**Junctional adhesion molecule A (F11R) in Homo sapiens [Q9Y624] (entries 1 to 231 of 925)**

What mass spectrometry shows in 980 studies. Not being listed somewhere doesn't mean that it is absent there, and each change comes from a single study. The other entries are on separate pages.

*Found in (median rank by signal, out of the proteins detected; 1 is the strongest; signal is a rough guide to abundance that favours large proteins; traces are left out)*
induced hepatocytes | #110 of 5900 (1 study)
embryo | #120 of 1200 (1 study)
trophectoderm-like cells | #330 of 8600 (1 study)
blood | #210 of 3400 (1 study)
intestinal organoid monolayers (Homo sapiens with microbial community) | #310 of 6300 (1 study)
HSC-6 cells | #230 of 3200 (1 study)
occipital artery | #290 of 4200 (1 study)
NCI-H660 cells | #440 of 9500 (1 study)
1411H cells | #210 of 2100 (1 study)
platelets | #260 of 3100 (7 studies, 80 to 350)
bile | #230 of 2000 (2 studies, 120 to 330)
blood platelets | #220 of 1900 (3 studies, 170 to 760)
JHOC-5 cells | #430 of 6900 (2 studies, 350 to 510)
SCC-25 cells | #300 of 3300 (1 study)
H441 cells | #480 of 7600 (3 studies, 420 to 600)
cardiac endothelial cells | #520 of 8400 (1 study)
endothelial colony forming cells | #530 of 8300 (1 study)
COR-L24 cells | #550 of 8500 (1 study)
KYSE-270 cells | #570 of 8300 (1 study)
maternal-fetal contact region | #250 of 1200 (1 study)
placenta barrier model | #600 of 7000 (1 study)
lung endothelial cells | #670 of 8500 (1 study)
RMG-1 cells | #370 of 2500 (1 study)
kidney endothelial cells | #680 of 8500 (1 study)
liver endothelial cells | #690 of 8400 (1 study)
blood outgrowth endothelial cells | #690 of 8300 (1 study)
N/TERT-1 keratinocytes | #640 of 6900 (1 study)
mature monocyte-derived dendritic cells | #480 of 3800 (1 study)
temporal artery | #530 of 4200 (1 study)
prostate cancer organoids | #710 of 7100 (1 study)
infected red blood cells (Plasmodium falciparum with Homo sapiens) | #370 of 1900 (1 study)
feces | #210 of 610 (1 study)
brain endothelial cells | #800 of 8500 (1 study)
iPSC-derived endothelial cells | #730 of 6700 (1 study)
organotypic epidermis | #740 of 6700 (1 study)
red blood cells | #210 of 550 (3 studies, 190 to 490)
OECM-1 cells | #760 of 6700 (1 study)
trophoblast stem cells | #690 of 5200 (2 studies, 360 to 1000)
BeWo b30 cells | #610 of 4000 (1 study)
monocyte-derived mature dendritic cells | #600 of 3900 (1 study)
VL-17A cells | #760 of 6100 (1 study)
hepatocyte-like cells | #560 of 3300 (1 study)
monocyte-derived mature dendritic cells (Homo sapiens with Human alphaherpesvirus 2) | #620 of 3900 (1 study)
metastatic pancreatic ductal adenocarcinoma tumor | #830 of 7000 (1 study)
urine | #400 of 1500 (9 studies, middle half 330 to 520)
NCI-H292 cells | #470 of 2000 (1 study)
iPSC-derived cardioids | #710 of 4600 (1 study)
thrombus | #460 of 1800 (2 studies, 180 to 730)
Caco-2 cells | #790 of 5200 (5 studies, 510 to 3700)
PEO1 cells | #870 of 6300 (1 study)
aortic endothelial cells | #870 of 6100 (2 studies, 720 to 1000)
bile duct | #750 of 4600 (1 study)
NT2 cells | #860 of 6100 (2 studies, 760 to 970)
HUVEC | #880 of 6300 (6 studies, 580 to 2400)
mature monocyte-derived dendritic cells (Homo sapiens with human herpesvirus 2) | #690 of 3800 (1 study)
hESC-derived organoids | #950 of 7200 (1 study)
oral squamous cell carcinoma tissue | #470 of 1700 (1 study)
umbilical vein endothelial cells | #860 of 5600 (4 studies, 690 to 1200)
naive pluripotent stem cells | #760 of 4300 (1 study)
lung microvascular endothelial cells | #790 of 4600 (1 study)
bronchoalveolar lavage fluid | #520 of 2000 (3 studies, 450 to 2600)
HT-29 cells | #990 of 7100 (6 studies, 600 to 1500)
Merkel cell carcinoma xenograft tumor (Homo sapiens with Mus musculus) | #1200 of 11000 (1 study)
SCC61 cells | #690 of 3300 (1 study)
uterine fluid | #600 of 2400 (1 study)
induced pluripotent stem cells | #1000 of 7200 (19 studies, middle half 710 to 1600)
hepatic progenitor cells | #710 of 3400 (1 study)
OVCAR-3 cells | #1100 of 7300 (3 studies, 690 to 1400)
lung adenocarcinoma cells | #1000 of 7100 (2 studies, 890 to 1200)
pluripotent stem cells | #930 of 5600 (1 study)
thoracic aorta | #1000 of 6800 (1 study)
air-liquid interface bronchial epithelial cultures (Homo sapiens with Rhinovirus C) | #540 of 1900 (1 study)
A431 cells | #980 of 6200 (4 studies, 360 to 1300)
brain microvascular endothelial cells | #880 of 4900 (5 studies, 630 to 1000)
subcutaneous adipose tissue | #710 of 3100 (4 studies, 650 to 760)
iPSC-derived cardiomyocyte differentiation culture | #840 of 4400 (1 study)
RT-112 cells | #650 of 2600 (1 study)
NT2-D1 cells | #900 of 4800 (1 study)
skin organoid epidermis | #1100 of 7100 (1 study)
liver metastasis | #1100 of 7000 (1 study)
Calu-3 cells | #1100 of 7400 (2 studies, 1000 to 1200)
RERF-LC-KJ cells | #750 of 3300 (1 study)
leukemic stem/progenitor cells | #1200 of 7800 (1 study)
MM.1S cells | #1000 of 5600 (8 studies, middle half 820 to 2000)
chorionic villi | #520 of 1500 (1 study)
CuFi-5 cells | #820 of 3700 (1 study)
esophageal epithelium | #680 of 2500 (1 study)
NIH:OVCAR-3 cells | #960 of 4900 (1 study)
nasal epithelium ALI culture | #900 of 4300 (1 study)
tear fluid | #720 of 2700 (6 studies, 480 to 1900)
C3A cells | #820 of 3400 (1 study)
JSQ-3 cells | #800 of 3300 (1 study)
SU.86.86 cells | #1300 of 7900 (1 study)
colon goblet cells | #1200 of 6800 (1 study)
CaOV3 cells | #1000 of 5000 (1 study)
MCF10A cells | #1100 of 5600 (9 studies, middle half 830 to 1400)
urothelial cells | #1200 of 7500 (1 study)
peripheral blood mononuclear cells | #1100 of 6100 (4 studies, 380 to 2100)
iPSC-derived cardiomyocytes | #1100 of 6200 (5 studies, 700 to 2800)
amnion | #670 of 2100 (1 study)
KM12SM cells | #1200 of 6700 (1 study)
Calu-3 cells (Homo sapiens with Severe acute respiratory syndrome coronavirus 2) | #1300 of 7400 (4 studies, 720 to 2600)
SNU-C5 cells (Homo sapiens with Escherichia coli) | #1400 of 9100 (1 study)
low-grade serous ovarian carcinoma cell lines | #1100 of 5500 (1 study)
cerebral thrombus | #350 of 530 (1 study)
HCC1937 cells | #970 of 4100 (1 study)
monocyte-derived mature dendritic cells (Homo sapiens with Human alphaherpesvirus 1) | #960 of 3900 (1 study)
urothelial cells (Homo sapiens with BK polyomavirus) | #1300 of 7500 (1 study)
prostate cancer cells | #1000 of 4500 (4 studies, 520 to 1500)
SNU-C5 cells | #1400 of 8000 (1 study)
QBI-293 cells | #1300 of 7000 (1 study)
BPH1 cells | #620 of 1600 (1 study)
amniotic fluid cells | #660 of 1800 (3 studies, 300 to 1100)
oral squamous cell carcinoma | #1100 of 4600 (1 study)
DU145 cells | #1300 of 6200 (2 studies, 1000 to 1500)
T47D cells | #990 of 3800 (7 studies, 370 to 1600)
RPMI-8226 cells | #1300 of 6200 (2 studies, 1000 to 1500)
LS1034 cells | #1400 of 7900 (1 study)
Huh7 cells (Homo sapiens with Severe acute respiratory syndrome coronavirus 2) | #1200 of 5900 (2 studies, 640 to 1800)
EGI-1 cells | #1200 of 5800 (1 study)
mature monocyte-derived dendritic cells (Homo sapiens with human herpesvirus 1) | #1000 of 3800 (1 study)
embryonic stem cells | #1400 of 7100 (6 studies, 630 to 3400)
pancreatic cancer cell lines | #970 of 3500 (1 study)
dermal lymphatic endothelial cells | #1100 of 4600 (1 study)
MEG-01 cells | #1400 of 7300 (2 studies, 610 to 2200)
Caco-2 cells (Homo sapiens with Severe acute respiratory syndrome coronavirus 2) | #1200 of 5100 (4 studies, 800 to 1900)
nasal epithelium ALI culture (Homo sapiens with Severe acute respiratory syndrome coronavirus 2) | #1100 of 4300 (1 study)
jejunal enterocytes | #1300 of 6200 (1 study)
jejunal enteroids | #1400 of 6700 (1 study)
gastric cancer cell lines | #1500 of 7500 (1 study)
HGEK-16 gingival keratinocytes (Homo sapiens with Aggregatibacter actinomycetemcomitans) | #980 of 3300 (1 study)
SW1463 cells | #1600 of 8600 (1 study)
HaCaT cells (Homo sapiens with Human alphaherpesvirus 1) | #1300 of 5800 (1 study)
monocyte-derived macrophages | #1200 of 5000 (8 studies, middle half 830 to 1700)
mobilized peripheral blood CD34+ cells | #1600 of 8300 (1 study)
HepG2 cells | #1400 of 6200 (19 studies, middle half 1000 to 1800)
primary hepatocytes | #1300 of 5400 (2 studies, 1200 to 1400)
epidermal keratinocytes | #1000 of 3400 (2 studies, 420 to 1600)
ACH-3P cells | #900 of 2600 (1 study)
exocrine pancreas | #1300 of 5800 (2 studies, 1300 to 1400)
H1975 cells | #970 of 3000 (1 study)
jejunal mucosa | #1400 of 6400 (1 study)
KM12C cells | #1500 of 6800 (1 study)
cerebral organoids | #1300 of 5400 (3 studies, 1300 to 3000)
esophagus | #1100 of 3400 (5 studies, 610 to 1400)
KM12L4a cells | #1400 of 5600 (1 study)
HGEK-16 gingival keratinocytes (Homo sapiens with Aggregatibacter aphrophilus) | #1000 of 3300 (1 study)
placental villi | #1000 of 3200 (1 study)
OE33 cells | #1400 of 5500 (1 study)
semen | #490 of 720 (1 study)
keratinocytes | #1200 of 4100 (6 studies, 380 to 1900)
skin tumor | #1500 of 6500 (1 study)
ARPE-19 cells | #1500 of 6600 (2 studies, 1100 to 1900)
Huh7 cells | #1600 of 7200 (11 studies, middle half 910 to 1800)
BT-20 cells | #1400 of 6000 (2 studies, 1200 to 1600)
Huh7 cells (Homo sapiens with SARS coronavirus) | #1500 of 6500 (1 study)
colon cancer cells | #1500 of 6100 (1 study)
pancreatic β-like cell spheroids | #910 of 2400 (1 study)
TT cells | #1700 of 8100 (1 study)
bronchial epithelial cells | #1300 of 4600 (2 studies, 820 to 1700)
limbal epithelial stem cells | #1200 of 4100 (1 study)
stem cell-derived islets | #1300 of 4700 (1 study)
SQ20B cells | #1100 of 3200 (1 study)
olfactory mucosa | #1100 of 3300 (1 study)
saliva | #570 of 900 (3 studies, 420 to 710)
pancreatic duct-like organoids | #1400 of 5200 (2 studies, 1100 to 1700)
lung | #1100 of 3400 (9 studies, middle half 970 to 1500)
ovarian carcinoma | #1300 of 4400 (1 study)
HCT-15 cells | #1500 of 5900 (2 studies, 1100 to 1900)
OE19 cells | #1100 of 3200 (1 study)
OKF6/TERT1 cells | #1200 of 4100 (1 study)
colon mucosa | #1300 of 4200 (3 studies, 1200 to 1600)
KURAMOCHI cells | #1400 of 5100 (1 study)
iPSC-derived cardiac cells | #1600 of 6800 (1 study)
kidney tubules | #1400 of 5000 (1 study)
intracellular in epithelial cells (Pseudomonas aeruginosa with Homo sapiens) | #1300 of 4200 (1 study)
OV231 cells | #1700 of 7200 (1 study)
proximal tubular epithelial cells | #1600 of 6400 (1 study)
OVSAHO cells | #1400 of 5000 (1 study)
transplanted colon organoids | #1400 of 4700 (1 study)
luminal progenitor cells | #1500 of 5800 (1 study)
small airway | #1000 of 2600 (1 study)
ovarian tumor | #1700 of 7300 (3 studies, 1400 to 1900)
coronary artery endothelial cells | #1300 of 3900 (4 studies, 640 to 2200)
NUGC-4 cells | #980 of 2300 (1 study)
3D intestinal model | #670 of 1100 (1 study)
prostate tumor orthograft (Homo sapiens with Mus musculus) | #1100 of 3000 (1 study)
enteroids | #1600 of 6300 (1 study)
JJN-3 cells | #1900 of 8400 (1 study)
gingiva | #770 of 1400 (1 study)
decidua | #890 of 1900 (1 study)
Huh-7 Lunet cells | #1100 of 2700 (1 study)
AGS cells | #1500 of 5300 (3 studies, 660 to 1700)
colorectal tumor | #1500 of 5100 (4 studies, 1100 to 2000)
placental villi (Homo sapiens with Zika virus) | #1200 of 3200 (1 study)
HGEK-16 gingival keratinocytes | #1100 of 3100 (1 study)
LS174T cells | #1400 of 4700 (2 studies, 1100 to 1800)
3D bone model | #1200 of 3300 (1 study)
NUGC cells | #1000 of 2200 (1 study)
2102Ep cells | #1200 of 3200 (1 study)
peripheral blood AML blasts | #1600 of 5500 (1 study)
HGEK-16 gingival keratinocytes (Homo sapiens with Aggregatibacter aphrophilus with Aggregatibacter actinomycetemcomitans) | #1200 of 3300 (1 study)
endometrium | #1300 of 4000 (1 study)
22Rv1 cells | #1600 of 5600 (6 studies, 600 to 3100)
HEK293A cells | #1400 of 4400 (1 study)
HBLAK cells | #1100 of 2400 (1 study)
placenta | #960 of 2000 (2 studies, 850 to 1100)
rectal cancer | #1400 of 4000 (1 study)
ABC-1 cells | #1300 of 3300 (1 study)
MCF-7 cells | #1400 of 4400 (32 studies, middle half 1200 to 1900)
tonsil | #1300 of 3600 (2 studies)
colon | #1500 of 4400 (7 studies, 1200 to 2400)
tumor | #1700 of 6200 (1 study)
Panc 10.05 cells | #1600 of 5500 (1 study)
SW480 cells | #1800 of 6900 (7 studies, 1300 to 5300)
RCC4 cells | #1800 of 6300 (1 study)
colon organoids | #1600 of 5400 (2 studies, 1500 to 1800)
stem cell-derived cerebral organoids | #1700 of 5600 (1 study)
skin | #1300 of 3600 (8 studies, middle half 610 to 1600)
BxPC-3 cells | #1100 of 2400 (1 study)
HBEC3-KT cells | #1500 of 4600 (1 study)
microglia | #1900 of 7200 (1 study)
LPS141 cells | #1800 of 6600 (1 study)
breast tumor | #1500 of 4400 (6 studies, 720 to 2700)
intestine | #1100 of 2400 (2 studies)
thyroid gland | #1500 of 4100 (2 studies, 1400 to 1500)
HaCaT cells | #1300 of 3200 (8 studies, middle half 930 to 1300)
appendix | #1000 of 2000 (1 study)
pancreas | #1800 of 6300 (2 studies, 1700 to 1900)
HCT116 cells | #1700 of 5600 (30 studies, middle half 1200 to 1800)
LX-2 cells | #1900 of 7300 (2 studies, 1800 to 2100)